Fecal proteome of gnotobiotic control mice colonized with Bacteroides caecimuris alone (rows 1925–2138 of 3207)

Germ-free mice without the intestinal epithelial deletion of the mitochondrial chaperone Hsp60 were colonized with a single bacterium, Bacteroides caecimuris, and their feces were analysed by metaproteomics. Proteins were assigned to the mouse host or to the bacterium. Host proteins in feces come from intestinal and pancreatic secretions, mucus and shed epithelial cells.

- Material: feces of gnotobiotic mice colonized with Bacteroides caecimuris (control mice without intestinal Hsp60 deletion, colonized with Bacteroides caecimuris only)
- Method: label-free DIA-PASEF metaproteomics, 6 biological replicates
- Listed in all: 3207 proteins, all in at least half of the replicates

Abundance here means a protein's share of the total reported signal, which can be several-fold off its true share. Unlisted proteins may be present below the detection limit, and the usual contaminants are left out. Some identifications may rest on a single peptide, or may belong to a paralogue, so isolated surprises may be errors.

Gene,Description,Organism,Share (ppm)
A4V03_18735,Dipeptidyl-peptidase,Bacteroides caecimuris,41
A4V03_11305,8-amino-7-oxononanoate synthase,Bacteroides caecimuris,41
Ssr1,Translocon-associated protein subunit alpha,Mus musculus,41
Sri,Sorcin,Mus musculus,40
A4V03_12385,3-deoxy-D-manno-octulosonate 8-phosphate phosphatase,Bacteroides caecimuris,40
A4V03_13000,Phosphoesterase,Bacteroides caecimuris,40
A4V03_12970,Acetyl-CoA carboxylase biotin carboxylase subunit,Bacteroides caecimuris,40
A4V03_09470,DNA 3'-5' helicase,Bacteroides caecimuris,40
atpH,ATP synthase subunit delta,Bacteroides caecimuris,40
Sdcbp2,Syntenin-2,Mus musculus,40
Vps11,Vacuolar protein sorting-associated protein 11 homolog,Mus musculus,40
A4V03_19110,Phenylacetic acid degradation protein,Bacteroides caecimuris,40
Cystm1,Cysteine-rich and transmembrane domain-containing protein 1,Mus musculus,40
Ahcyl2,Putative adenosylhomocysteinase 3,Mus musculus,40
rnfE,Ion-translocating oxidoreductase complex subunit E,Bacteroides caecimuris,40
A4V03_00115,Oxidoreductase,Bacteroides caecimuris,40
A4V03_10935,Glycosyltransferase,Bacteroides caecimuris,40
A4V03_18870,DUF2851 family protein,Bacteroides caecimuris,40
A4V03_16825,Alpha-N-acetylglucosaminidase,Bacteroides caecimuris,40
Rps9,Small ribosomal subunit protein uS4,Mus musculus,40
rlmN,Probable dual-specificity RNA methyltransferase RlmN,Bacteroides caecimuris,40
Clic1,Chloride intracellular channel protein 1,Mus musculus,40
Cav1,Caveolin-1,Mus musculus,40
miaA,tRNA dimethylallyltransferase,Bacteroides caecimuris,40
A4V03_14940,beta-glucosidase,Bacteroides caecimuris,39
A4V03_01970,Dolichol-P-glucose synthetase,Bacteroides caecimuris,39
Erap1,Endoplasmic reticulum aminopeptidase 1,Mus musculus,39
dtd,D-aminoacyl-tRNA deacylase,Bacteroides caecimuris,39
Clca3a1,Calcium-activated chloride channel regulator 3A-1,Mus musculus,39
Polr1b,DNA-directed RNA polymerase I subunit RPA2,Mus musculus,39
Ctsc,Dipeptidyl peptidase 1,Mus musculus,39
A4V03_19765,ATPase,Bacteroides caecimuris,39
A4V03_13860,tRNA (N(6)-L-threonylcarbamoyladenosine(37)-C(2))-methylthiotransferase MtaB,Bacteroides caecimuris,39
A4V03_06810,Phosphodiester glycosidase domain-containing protein,Bacteroides caecimuris,39
A4V03_06805,Hydrolase,Bacteroides caecimuris,39
A4V03_17380,Uncharacterized protein,Bacteroides caecimuris,39
Enpp4,Bis(5'-adenosyl)-triphosphatase enpp4,Mus musculus,39
Trap1,"Heat shock protein 75 kDa, mitochondrial",Mus musculus,38
Nutf2,Nuclear transport factor 2,Mus musculus,38
Eps8l2,Epidermal growth factor receptor kinase substrate 8-like protein 2,Mus musculus,38
Got2,"Aspartate aminotransferase, mitochondrial",Mus musculus,38
Lta4h,Leukotriene A-4 hydrolase,Mus musculus,38
Crp,C-reactive protein,Mus musculus,38
Abcb11,Bile salt export pump,Mus musculus,38
rhaM,L-rhamnose mutarotase,Bacteroides caecimuris,38
Rap1a/Rap1b,Ras-related protein Rap-1A,Mus musculus,38
Glo1,Lactoylglutathione lyase,Mus musculus,38
A4V03_11055,UDP-glucose 4-epimerase,Bacteroides caecimuris,38
Rgs9,Regulator of G-protein signaling 9,Mus musculus,38
A4V03_06775,N-acylglucosamine 2-epimerase,Bacteroides caecimuris,38
A4V03_04040,site-specific DNA-methyltransferase (adenine-specific),Bacteroides caecimuris,38
Neto2,Neuropilin and tolloid-like protein 2,Mus musculus,37
A4V03_01705,Helix-turn-helix domain-containing protein,Bacteroides caecimuris,37
A4V03_17980,AAA family ATPase,Bacteroides caecimuris,37
argH,Argininosuccinate lyase,Bacteroides caecimuris,37
A4V03_18775,histidine kinase,Bacteroides caecimuris,37
A4V03_02015,Mechanosensing system component YbdG,Bacteroides caecimuris,37
A4V03_07810,DUF1016 family protein,Bacteroides caecimuris,37
rsmI,Ribosomal RNA small subunit methyltransferase I,Bacteroides caecimuris,37
rsmH,Ribosomal RNA small subunit methyltransferase H,Bacteroides caecimuris,37
Fbxo6,F-box only protein 6,Mus musculus,37
trpB,Tryptophan synthase beta chain,Bacteroides caecimuris,37
A4V03_18290,RagB/SusD family nutrient uptake outer membrane protein,Bacteroides caecimuris,37
mutS2,Endonuclease MutS2,Bacteroides caecimuris,37
uppP,Undecaprenyl-diphosphatase,Bacteroides caecimuris,37
A4V03_17805,histidine kinase,Bacteroides caecimuris,37
Ppp1cb,Serine/threonine-protein phosphatase PP1-beta catalytic subunit,Mus musculus,37
Zbed4,Zinc finger BED domain-containing protein 4,Mus musculus,37
Rab5c,Ras-related protein Rab-5C,Mus musculus,37
Aldh1b1,"Aldehyde dehydrogenase X, mitochondrial",Mus musculus,37
A4V03_09615,B12-binding domain-containing radical SAM protein,Bacteroides caecimuris,37
A4V03_15715,Fe-S metabolism protein SufE,Bacteroides caecimuris,37
P01636,Ig kappa chain V-V region MOPC 149,Mus musculus,37
A4V03_02260,Exo-poly-alpha-D-galacturonosidase,Bacteroides caecimuris,37
A4V03_11720,Uncharacterized protein,Bacteroides caecimuris,37
Pdia4,Protein disulfide-isomerase A4,Mus musculus,37
A4V03_16770,Peptidase S41,Bacteroides caecimuris,37
A4V03_06825,Ser/Thr phosphatase,Bacteroides caecimuris,37
A4V03_18415,Cell division protein FtsX,Bacteroides caecimuris,37
A4V03_08135,Recombinase RecB,Bacteroides caecimuris,37
A4V03_15630,ATP-binding protein,Bacteroides caecimuris,37
A4V03_19065,SusC/RagA family TonB-linked outer membrane protein,Bacteroides caecimuris,36
A4V03_08120,N-acetyltransferase domain-containing protein,Bacteroides caecimuris,36
Slc10a2,Ileal sodium/bile acid cotransporter,Mus musculus,36
Pygb,"Glycogen phosphorylase, brain form",Mus musculus,36
A4V03_02185,Uncharacterized protein,Bacteroides caecimuris,36
Eif4a2/Eif4a1,Eukaryotic initiation factor 4A-II,Mus musculus,36
Anxa8,Annexin A8,Mus musculus,36
A4V03_19705,DUF3823 domain-containing protein,Bacteroides caecimuris,36
Thnsl2,Threonine synthase-like 2,Mus musculus,36
Isyna1,Inositol-3-phosphate synthase 1,Mus musculus,36
A4V03_01530,VWA domain-containing protein,Bacteroides caecimuris,36
Aco2,"Aconitate hydratase, mitochondrial",Mus musculus,36
bioD,ATP-dependent dethiobiotin synthetase BioD,Bacteroides caecimuris,36
A4V03_06610,Uncharacterized protein,Bacteroides caecimuris,36
trpA,Tryptophan synthase alpha chain,Bacteroides caecimuris,36
Epcam,Epithelial cell adhesion molecule,Mus musculus,36
A4V03_02245,Glycosyl hydrolase family 2,Bacteroides caecimuris,36
A4V03_03455,Uncharacterized protein,Bacteroides caecimuris,35
A4V03_00025,Oxidoreductase,Bacteroides caecimuris,35
A4V03_01600,DoxX family protein,Bacteroides caecimuris,35
A4V03_18050,Beta-xylosidase,Bacteroides caecimuris,35
A4V03_00410,dihydropteroate synthase,Bacteroides caecimuris,35
A4V03_16365,DUF3467 domain-containing protein,Bacteroides caecimuris,35
A4V03_05690,DUF2007 domain-containing protein,Bacteroides caecimuris,35
A4V03_14020,Internalin,Bacteroides caecimuris,35
A4V03_11545,HlyD family efflux transporter periplasmic adaptor subunit,Bacteroides caecimuris,35
Cpne2,Copine-2,Mus musculus,35
A4V03_15585,site-specific DNA-methyltransferase (adenine-specific),Bacteroides caecimuris,35
Oat,"Ornithine aminotransferase, mitochondrial",Mus musculus,35
Aldh1a1,Aldehyde dehydrogenase 1A1,Mus musculus,35
A4V03_00500,Family 88 glycosyl hydrolase,Bacteroides caecimuris,35
Itga3,Integrin alpha-3,Mus musculus,35
A4V03_16155,RagB/SusD family nutrient uptake outer membrane protein,Bacteroides caecimuris,34
A4V03_05975,1-acyl-sn-glycerol-3-phosphate acyltransferase,Bacteroides caecimuris,34
A4V03_04665,AAA family ATPase,Bacteroides caecimuris,34
A4V03_18165,dITP/XTP pyrophosphatase,Bacteroides caecimuris,34
A4V03_04825,Uncharacterized protein,Bacteroides caecimuris,34
A4V03_19225,Family 2 glycosyl transferase,Bacteroides caecimuris,34
Tapt1,Transmembrane anterior posterior transformation protein 1,Mus musculus,34
Manba,Beta-mannosidase,Mus musculus,34
A4V03_19030,LacI family transcriptional regulator,Bacteroides caecimuris,34
A4V03_11350,exo-alpha-sialidase,Bacteroides caecimuris,34
A4V03_02370,histidine kinase,Bacteroides caecimuris,34
A4V03_17670,Glycosyl transferase,Bacteroides caecimuris,34
lepA,Elongation factor 4,Bacteroides caecimuris,34
Sult1d1,Sulfotransferase 1 family member D1,Mus musculus,34
Plec,Plectin,Mus musculus,34
A4V03_09985,Alpha-L-glutamate ligase-related protein ATP-grasp domain-containing protein,Bacteroides caecimuris,34
Tmem45b,Transmembrane protein 45B,Mus musculus,34
Serpina3m,Serine protease inhibitor A3M,Mus musculus,34
A4V03_04075,ATP-binding protein,Bacteroides caecimuris,34
A4V03_00975,Sigma-54-dependent Fis family transcriptional regulator,Bacteroides caecimuris,34
rnz,Ribonuclease Z,Bacteroides caecimuris,34
Xpnpep1,Xaa-Pro aminopeptidase 1,Mus musculus,34
A4V03_09375,Uncharacterized protein,Bacteroides caecimuris,34
Pdcd6ip,Programmed cell death 6-interacting protein,Mus musculus,34
A4V03_18210,SusC/RagA family protein,Bacteroides caecimuris,33
gldH,Gliding motility lipoprotein GldH,Bacteroides caecimuris,33
A4V03_17525,SusC/RagA family protein,Bacteroides caecimuris,33
A4V03_13825,NADPH-dependent oxidoreductase,Bacteroides caecimuris,33
A4V03_12975,Acetyl-CoA carboxylase biotin carboxyl carrier protein subunit,Bacteroides caecimuris,33
A4V03_16760,YfhO family protein,Bacteroides caecimuris,33
A4V03_02235,AAA family ATPase,Bacteroides caecimuris,33
Hoga1,"4-hydroxy-2-oxoglutarate aldolase, mitochondrial",Mus musculus,33
Renbp,N-acylglucosamine 2-epimerase,Mus musculus,33
A4V03_19320,Uncharacterized protein,Bacteroides caecimuris,33
ppk,Polyphosphate kinase,Bacteroides caecimuris,33
Rack1,Small ribosomal subunit protein RACK1,Mus musculus,33
A4V03_08890,Phospholipase,Bacteroides caecimuris,33
A4V03_17855,Thioesterase,Bacteroides caecimuris,33
A4V03_04650,Cytosine-specific methyltransferase,Bacteroides caecimuris,33
Slc44a1,Choline transporter-like protein 1,Mus musculus,33
A4V03_00515,CidB/LrgB family autolysis modulator,Bacteroides caecimuris,33
A4V03_18710,Nucleoside transporter/FeoB GTPase Gate domain-containing protein,Bacteroides caecimuris,33
A4V03_14135,MmcQ/YjbR family DNA-binding protein,Bacteroides caecimuris,33
Kmt2d,Histone-lysine N-methyltransferase 2D,Mus musculus,33
Prcp,Lysosomal Pro-X carboxypeptidase,Mus musculus,33
A4V03_08395,Clp protease ClpC,Bacteroides caecimuris,33
A4V03_06340,Acyltransferase,Bacteroides caecimuris,33
Rpl38,Large ribosomal subunit protein eL38,Mus musculus,33
Cfl1,Cofilin-1,Mus musculus,33
Psmb7,Proteasome subunit beta type-7,Mus musculus,32
Scarb2,Lysosome membrane protein 2,Mus musculus,32
Syngr2,Synaptogyrin-2,Mus musculus,32
A4V03_13020,SAP domain-containing protein,Bacteroides caecimuris,32
Rpgrip1l,Protein fantom,Mus musculus,32
A4V03_01805,Collagen-binding protein,Bacteroides caecimuris,32
H2ac20/Hist2h2aa1,Histone H2A type 2-C,Mus musculus,32
A4V03_14680,Uncharacterized protein,Bacteroides caecimuris,32
A4V03_02625,ATPase,Bacteroides caecimuris,32
A4V03_14480,ATP-binding protein,Bacteroides caecimuris,32
A4V03_14840,histidine kinase,Bacteroides caecimuris,32
Psmb4,Proteasome subunit beta type-4,Mus musculus,32
Stk25,Serine/threonine-protein kinase 25,Mus musculus,32
Slc16a1,Monocarboxylate transporter 1,Mus musculus,32
A4V03_06370,Acriflavine resistance protein B,Bacteroides caecimuris,32
Pdha1,"Pyruvate dehydrogenase E1 component subunit alpha, somatic form, mitochondrial",Mus musculus,32
Slc25a20,Mitochondrial carnitine/acylcarnitine carrier protein,Mus musculus,32
A4V03_04405,YbbR-like domain-containing protein,Bacteroides caecimuris,32
Pfn1,Profilin-1,Mus musculus,32
Arvcf,Splicing regulator ARVCF,Mus musculus,32
A4V03_10950,Glycosyltransferase 2-like domain-containing protein,Bacteroides caecimuris,32
Cmtm3,CKLF-like MARVEL transmembrane domain-containing protein 3,Mus musculus,32
Rpl6,Large ribosomal subunit protein eL6,Mus musculus,32
Gstm3,Glutathione S-transferase Mu 3,Mus musculus,32
nth,Endonuclease III,Bacteroides caecimuris,32
A4V03_08350,Aerotolerance regulator BatC,Bacteroides caecimuris,32
A4V03_04740,DUF4958 domain-containing protein,Bacteroides caecimuris,32
A4V03_06270,5-methyltetrahydrofolate--homocysteine methyltransferase,Bacteroides caecimuris,31
ybaK,Cys-tRNA(Pro)/Cys-tRNA(Cys) deacylase,Bacteroides caecimuris,31
A4V03_02555,HD domain-containing protein,Bacteroides caecimuris,31
M6pr,Cation-dependent mannose-6-phosphate receptor,Mus musculus,31
Hgfac,Hepatocyte growth factor activator serine protease,Mus musculus,31
Prss30,Serine protease 30,Mus musculus,31
Hsp90ab1,Heat shock protein HSP 90-beta,Mus musculus,31
Brca2,Breast cancer type 2 susceptibility protein homolog,Mus musculus,31
A4V03_09770,Mg2+/Co2+ transporter,Bacteroides caecimuris,31
A4V03_19025,alpha-L-rhamnosidase,Bacteroides caecimuris,31
A4V03_13480,Citrate synthase,Bacteroides caecimuris,31
Steap4,Metalloreductase STEAP4,Mus musculus,31
A4V03_04070,Uncharacterized protein,Bacteroides caecimuris,31
A4V03_06835,S-layer protein,Bacteroides caecimuris,31
Cxadr,Coxsackievirus and adenovirus receptor homolog,Mus musculus,31
A4V03_16525,Corrinoid adenosyltransferase,Bacteroides caecimuris,31
A4V03_18925,DUF5017 domain-containing protein,Bacteroides caecimuris,31
A4V03_10665,Integrase,Bacteroides caecimuris,31
A4V03_17660,Hemolysin activation protein,Bacteroides caecimuris,31
A4V03_09235,Chloramphenicol acetyltransferase,Bacteroides caecimuris,31
A4V03_01220,Peptidyl-prolyl cis-trans isomerase,Bacteroides caecimuris,31
A4V03_02210,Threonylcarbamoyl-AMP synthase,Bacteroides caecimuris,31
Sqor,"Sulfide:quinone oxidoreductase, mitochondrial",Mus musculus,31
Krt7,"Keratin, type II cytoskeletal 7",Mus musculus,30
A4V03_15730,Phosphate butyryltransferase,Bacteroides caecimuris,30